Tyrosine recombinase XerD (xerD), Escherichia coli

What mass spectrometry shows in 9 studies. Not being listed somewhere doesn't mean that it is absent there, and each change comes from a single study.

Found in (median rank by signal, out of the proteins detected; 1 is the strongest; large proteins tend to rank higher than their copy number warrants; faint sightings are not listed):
- cultured cells	rank 1600 of 2500 (5 studies, 970 to 2000)
- cultured cells (Escherichia coli with Escherichia virus T7)	rank 1800 of 2700 (1 study)

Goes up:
- nitroxoline-resistant mutant M1 vs wild type, in Escherichia coli ATCC 25922 grown to early stationary phase in Mueller-Hinton broth: 1.7× (n=4)
- nitroxoline-resistant mutant M10 vs wild type, in Escherichia coli ATCC 25922 grown to early stationary phase in Mueller-Hinton broth: 1.7× (n=4)

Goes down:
- hfq deletion vs wild type, in Escherichia coli K-12 MG1655 cells grown in Gutnick minimal medium and nitrogen-starved for 24 h: 1.5× (n=3)

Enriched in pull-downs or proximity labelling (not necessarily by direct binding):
- DXPS pull-down vs blank control, in pull-downs from Escherichia coli MG1655 lysate with His-tag immobilized DXPS: 8.6× (n=3, technical repeats)
- DXPS-ABP 1 adduct pull-down vs biotin control, in pull-downs from Escherichia coli MG1655 lysate with immobilized DXPS-ABP 1 adducts: 5.3× (n=3, technical repeats)